Title: Isosakuranetin

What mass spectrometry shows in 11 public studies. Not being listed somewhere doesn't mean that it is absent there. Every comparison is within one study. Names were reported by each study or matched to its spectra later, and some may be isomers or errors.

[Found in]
* fruit (Citrus sinensis); 2 studies
* honey (Apis mellifera); 1 study
* fruit peel (Citrus paradisi); 1 study
* fruit flesh (Citrus reticulata); 1 study
* budwood (Citrus sinensis); 1 study
* leaf (Citrus sinensis); 1 study
* fruit juice (Citrus sinensis); 1 study
* several tissues (Citrus trifoliata); 1 study
* fruit peel (Citrus x paradisi); 1 study
* fruit pulp (Citrus x sinensis); 1 study
* fruit peel (Citrus x sinensis); 1 study
* plant tissue (Coptis chinensis); 1 study
* plant tissue (Cucurbita moschata); 1 study
* plant tissue (Rostellularia procumbens); 1 study
* root (Sorghum bicolor); 1 study
* feces (microbial community with Gorilla gorilla); 1 study
* feces (microbial community with Homo sapiens); 1 study
* fruit juice (food metagenome); 1 study